## SLFN11, Schlafen family member 11 in Sus scrofa

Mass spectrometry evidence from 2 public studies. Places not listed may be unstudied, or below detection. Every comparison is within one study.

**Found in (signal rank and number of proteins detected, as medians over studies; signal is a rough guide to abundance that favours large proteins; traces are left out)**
• proximal colon; rank 2100 of 3500 (1 study)
• cecum; rank 2300 of 3500 (1 study)
• pancreatic ductal organoids; rank 5500 of 8300 (1 study)